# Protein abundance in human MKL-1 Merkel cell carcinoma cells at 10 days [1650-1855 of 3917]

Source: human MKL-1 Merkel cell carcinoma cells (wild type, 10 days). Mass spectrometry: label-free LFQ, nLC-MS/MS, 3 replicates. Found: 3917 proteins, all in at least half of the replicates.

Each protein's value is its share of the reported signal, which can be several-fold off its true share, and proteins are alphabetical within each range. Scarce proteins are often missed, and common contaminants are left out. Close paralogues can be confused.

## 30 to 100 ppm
* ATP-binding cassette sub-family F member 2 (ABCF2)
* AH receptor-interacting protein (AIP)
* Adenylate kinase 4, mitochondrial (AK4)
* Fructose-bisphosphate aldolase C (ALDOC)
* AP-3 complex subunit beta-1 (AP3B1)
* Set1/Ash2 histone methyltransferase complex subunit ASH2 (ASH2L)
* Probable bifunctional dTTP/UTP pyrophosphatase/methyltransferase protein (ASMTL)
* Tether containing UBX domain for GLUT4 (ASPSCR1)
* Isoaspartyl peptidase/L-asparaginase (ASRGL1)
* Ubiquitin-like-conjugating enzyme ATG3 (ATG3)
* Serine-protein kinase ATM (ATM)
* ATP synthase F(0) complex subunit e, mitochondrial (ATP5ME)
* ATP synthase mitochondrial F1 complex assembly factor 2 (ATPAF2)
* BAG family molecular chaperone regulator 5 (BAG5)
* Ribosome biogenesis protein BOP1 (BOP1)
* Bromodomain-containing protein 3 (BRD3)
* Transcription factor BTF3 (BTF3)
* eIF5-mimic protein 2 (BZW1)
* Catalase (CAT)
* Coiled-coil and C2 domain-containing protein 1A (CC2D1A)
* Coiled-coil domain-containing protein 124 (CCDC124)
* CD9 antigen (CD9)
* Cyclin-dependent kinase 11B (CDK11B/CDK11A)
* Cyclin-dependent kinase 2 (CDK2)
* CUGBP Elav-like family member 2 (CELF2)
* Centrosomal protein of 135 kDa (CEP135)
* Cysteine and histidine-rich domain-containing protein 1 (CHORDC1)
* Calmegin (CLGN)
* ATP-dependent Clp protease proteolytic subunit, mitochondrial (CLPP)
* Cochlin (COCH)
* Conserved oligomeric Golgi complex subunit 3 (COG3)
* Procollagen galactosyltransferase 1 (COLGALT1)
* Coronin-1B (CORO1B)
* Copine-1 (CPNE1)
* Oxygen-dependent coproporphyrinogen-III oxidase, mitochondrial (CPOX)
* Cysteine-rich protein 2 (CRIP2)
* Cullin-4A (CUL4A)
* CXXC motif containing zinc binding protein (CZIB)
* Lariat debranching enzyme (DBR1)
* Lipoamide acyltransferase component of branched-chain alpha-keto acid dehydrogenase complex, mitochondrial (DBT)
* Density-regulated protein (DENR)
* Derlin-1 (DERL1)
* DNA fragmentation factor subunit alpha (DFFA)
* Pre-mRNA-splicing factor ATP-dependent RNA helicase DHX16 (DHX16)
* ATP-dependent DNA/RNA helicase DHX36 (DHX36)
* Dynein axonemal assembly factor 5 (DNAAF5)
* Dynein axonemal heavy chain 3 (DNAH3)
* Dynein axonemal heavy chain 5 (DNAH5)
* DnaJ homolog subfamily C member 7 (DNAJC7)
* DnaJ homolog subfamily C member 9 (DNAJC9)
* Dr1-associated corepressor (DRAP1)
* Dynein light chain Tctex-type 1 (DYNLT1)
* Probable RNA-binding protein EIF1AD (EIF1AD)
* Elongator complex protein 1 (ELP1)
* ER membrane protein complex subunit 3 (EMC3)
* EPM2A-interacting protein 1 (EPM2AIP1)
* Epidermal growth factor receptor substrate 15-like 1 (EPS15L1)
* ELKS/Rab6-interacting/CAST family member 1 (ERC1)
* ERI1 exoribonuclease 3 (ERI3)
* Exosome complex component RRP42 (EXOSC7)
* Oxaloacetate tautomerase FAHD1, mitochondrial (FAHD1)
* Fanconi anemia group I protein (FANCI)
* Protocadherin Fat 3 (FAT3)
* RNA 2'-O-methyltransferase FBLL1 (FBLL1)
* Peptidyl-prolyl cis-trans isomerase FKBP1A (FKBP1A)
* Protein flightless-1 homolog (FLII)
* Fragile X messenger ribonucleoprotein 1 (FMR1)
* Ferritin heavy chain (FTH1)
* Grancalcin (GCA)
* Ganglioside-induced differentiation-associated protein 1 (GDAP1)
* Gem-associated protein 5 (GEMIN5)
* Glomulin (GLMN)
* Golgi integral membrane protein 4 (GOLIM4)
* Golgi reassembly-stacking protein 2 (GORASP2)
* GRIP1-associated protein 1 (GRIPAP1)
* Glutamate-rich WD repeat-containing protein 1 (GRWD1)
* General transcription factor 3C polypeptide 2 (GTF3C2)
* GTP-binding protein 4 (GTPBP4)
* Guanylate kinase (GUK1)
* Hydroxyacylglutathione hydrolase, mitochondrial (HAGH)
* Histone acetyltransferase type B catalytic subunit (HAT1)
* HBS1-like protein (HBS1L)
* Hepatoma-derived growth factor-related protein 2 (HDGFL2)
* Haloacid dehalogenase-like hydrolase domain-containing protein 2 (HDHD2)
* Hsp70-binding protein 1 (HSPBP1)
* 17S U2 SnRNP complex component HTATSF1 (HTATSF1)
* Huntingtin (HTT)
* Isocitrate dehydrogenase [NAD] subunit beta, mitochondrial (IDH3B)
* Interferon regulatory factor 2-binding protein 1 (IRF2BP1)
* Protein IWS1 homolog (IWS1)
* Jupiter microtubule associated homolog 1 (JPT1)
* Jupiter microtubule associated homolog 2 (JPT2)
* Lysine-specific demethylase 3B (KDM3B)
* Kynurenine--oxoglutarate transaminase 3 (KYAT3)
* L-2-hydroxyglutarate dehydrogenase, mitochondrial (L2HGDH)
* LanC-like protein 2 (LANCL2)
* La-related protein 7 (LARP7)
* Lipase maturation factor 2 (LMF2)
* Leucine-rich repeat and WD repeat-containing protein 1 (LRWD1)
* Protein LSM14 homolog A (LSM14A)
* U6 snRNA-associated Sm-like protein LSm6 (LSM6)
* E3 ubiquitin-protein ligase listerin (LTN1)
* Acyl-protein thioesterase 2 (LYPLA2)
* Methionine adenosyltransferase 2 subunit beta (MAT2B)
* Mitochondrial pyruvate carrier 2 (MPC2)
* Mannose-6-phosphate isomerase (MPI)
* Metaxin-1 (MTX1)
* c-Myc-binding protein (MYCBP)
* Myosin-14 (MYH14)
* Unconventional myosin-Va (MYO5A)
* RNA cytidine acetyltransferase (NAT10)
* NADH dehydrogenase [ubiquinone] 1 alpha subcomplex subunit 8 (NDUFA8)
* NADH dehydrogenase [ubiquinone] 1 beta subcomplex subunit 10 (NDUFB10)
* NADH dehydrogenase [ubiquinone] iron-sulfur protein 2, mitochondrial (NDUFS2)
* Ubiquitin-like protein NEDD8 (NEDD8)
* Negative elongation factor A (NELFA)
* Na(+)/H(+) exchange regulatory cofactor NHE-RF1 (NHERF1)
* NIF3-like protein 1 (NIF3L1)
* Nucleolar complex protein 4 homolog (NOC4L)
* NPC intracellular cholesterol transporter 1 (NPC1)
* Nardilysin (NRDC)
* Sterol-4-alpha-carboxylate 3-dehydrogenase, decarboxylating (NSDHL)
* 5'-nucleotidase domain-containing protein 1 (NT5DC1)
* Cancer-related nucleoside-triphosphatase (NTPCR)
* Diphosphoinositol polyphosphate phosphohydrolase 1 (NUDT3)
* Nuclear pore complex protein Nup107 (NUP107)
* Nuclear pore glycoprotein p62 (NUP62)
* Nuclear pore complex protein Nup85 (NUP85)
* RNA polymerase II-associated factor 1 homolog (PAF1)
* Protein PBDC1 (PBDC1)
* Pescadillo homolog (PES1)
* Phosphoacetylglucosamine mutase (PGM3)
* PHD finger-like domain-containing protein 5A (PHF5A)
* Phosphatidylinositol transfer protein alpha isoform (PITPNA)
* Presequence protease, mitochondrial (PITRM1)
* Plakophilin-2 (PKP2)
* 1-phosphatidylinositol 4,5-bisphosphate phosphodiesterase beta-3 (PLCB3)
* GDP-fucose protein O-fucosyltransferase 1 (POFUT1)
* DNA polymerase delta subunit 2 (POLD2)
* Nuclear inhibitor of protein phosphatase 1 (PPP1R8)
* Lysosomal Pro-X carboxypeptidase (PRCP)
* cAMP-dependent protein kinase catalytic subunit alpha (PRKACA)
* Interferon-inducible double-stranded RNA-dependent protein kinase activator A (PRKRA)
* Protein PRRC2A (PRRC2A)
* 26S proteasome non-ATPase regulatory subunit 9 (PSMD9)
* Proteasome assembly chaperone 1 (PSMG1)
* Tyrosine-protein phosphatase non-receptor type 1 (PTPN1)
* Ras-related protein Rab-8A (RAB8A)
* UV excision repair protein RAD23 homolog A (RAD23A)
* Ras-related protein Ral-A (RALA)
* RNA-binding protein 10 (RBM10)
* RNA-binding protein 12B (RBM12B)
* RNA-binding protein 27 (RBM27)
* Oligoribonuclease, mitochondrial (REXO2)
* Replication factor C subunit 2 (RFC2)
* Mitochondrial Rho GTPase 2 (RHOT2)
* E3 ubiquitin-protein ligase RING1 (RING1)
* Required for meiotic nuclear division protein 1 homolog (RMND1)
* Ribonuclease H2 subunit B (RNASEH2B)
* Ribonuclease H2 subunit C (RNASEH2C)
* E3 ubiquitin-protein ligase RNF213 (RNF213)
* RNA polymerase II-associated protein 3 (RPAP3)
* RRP12-like protein (RRP12)
* Ribosome biogenesis regulatory protein homolog (RRS1)
* DNA-binding protein SATB1 (SATB1)
* Secretory carrier-associated membrane protein 2 (SCAMP2)
* Protein transport protein Sec24B (SEC24B)
* Septin-5 (SEPTIN5)
* Sphingosine-1-phosphate lyase 1 (SGPL1)
* Superkiller complex protein 8 (SKIC8)
* Electrogenic aspartate/glutamate antiporter SLC25A13, mitochondrial (SLC25A13)
* SWI/SNF-related matrix-associated actin-dependent regulator of chromatin subfamily A containing DEAD/H box 1 (SMARCAD1)
* SWI/SNF-related matrix-associated actin-dependent regulator of chromatin subfamily B member 1 (SMARCB1)
* Gamma-synuclein (SNCG)
* SLIT-ROBO Rho GTPase-activating protein 1 (SRGAP1)
* Signal recognition particle receptor subunit beta (SRPRB)
* STE20/SPS1-related proline-alanine-rich protein kinase (STK39)
* SURP and G-patch domain-containing protein 2 (SUGP2)
* Inactive C-alpha-formylglycine-generating enzyme 2 (SUMF2)
* Synaptophysin (SYP)
* Synaptotagmin-1 (SYT1)
* Transcription initiation factor TFIID subunit 6 (TAF6)
* Tubulin-specific chaperone E (TBCE)
* Testis-expressed protein 10 (TEX10)
* Alpha-globin transcription factor CP2 (TFCP2)
* Tuftelin-interacting protein 11 (TFIP11)
* Transmembrane 9 superfamily member 4 (TM9SF4)
* Thiol S-methyltransferase TMT1A (TMT1A)
* EKC/KEOPS complex subunit TP53RK (TP53RK)
* Tripeptidyl-peptidase 1 (TPP1)
* EKC/KEOPS complex subunit TPRKB (TPRKB)
* CCA tRNA nucleotidyltransferase 1, mitochondrial (TRNT1)
* Tumor susceptibility gene 101 protein (TSG101)
* Gamma-tubulin complex component 2 (TUBGCP2)
* Ubiquitin-protein ligase E3A (UBE3A)
* Ubiquitin recognition factor in ER-associated degradation protein 1 (UFD1)
* Protein unc-45 homolog A (UNC45A)
* Cytochrome b-c1 complex subunit 8 (UQCRQ)
* Protein virilizer homolog (VIRMA)
* Intermembrane lipid transfer protein VPS13C (VPS13C)
* Vacuolar protein-sorting-associated protein 25 (VPS25)
* von Willebrand factor A domain-containing protein 5B2 (VWA5B2)
* Serine/threonine-protein kinase WNK1 (WNK1)
* Xaa-Pro aminopeptidase 1 (XPNPEP1)
* DNA repair protein XRCC1 (XRCC1)
* Synaptobrevin homolog YKT6 (YKT6)